NIH – DExH-box ATP-dependent RNA helicase DExH2 in Arabidopsis thaliana

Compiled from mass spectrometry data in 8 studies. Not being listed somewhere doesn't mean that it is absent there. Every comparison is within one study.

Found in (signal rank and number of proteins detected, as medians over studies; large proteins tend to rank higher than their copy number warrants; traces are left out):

- seedling; no. 3300 of 6000 (2 studies, 2700 to 3900)
- root; no. 4300 of 7800 (2 studies, 4200 to 4500)

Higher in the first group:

- Arabidopsis thaliana suspension cell cultures | phosphate vs phosphate-starved | 4.3-fold (n=4)
- Arabidopsis thaliana suspension cell cultures | phosphite vs phosphate-starved | 2.4-fold (n=4)
- Arabidopsis thaliana suspension cell cultures | phosphate vs phosphite | 1.8-fold (n=4)
- seeds of Arabidopsis thaliana accession Col-0 | imbibed (48 h) vs after-ripened seeds, monosomal fraction | 6.5-fold (n=3)
- shoots of 14-day-old Arabidopsis thaliana seedlings grown on MS Gelzan plates | proUBQ10::sfGFP-MfnG (OMY-producing) vs wild type | 1.7-fold (n=3)

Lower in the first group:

- Arabidopsis thaliana Col-0 plants | carbon starvation vs control with carbon | 2.2-fold (n=4)
- Arabidopsis thaliana plants | carbon starvation vs control with carbon, in atg5 knockout | 2.6-fold (n=4)
- Arabidopsis thaliana plants | carbon starvation vs control with carbon, in atg7 knockout | 2.5-fold (n=4)
- Arabidopsis thaliana plants | nitrogen starvation vs control with nitrogen, in atg7 knockout | 1.8-fold (n=4)
- Arabidopsis thaliana plants | carbon starvation vs control with carbon, in atg8 nine-gene mutant | 2.6-fold (n=4)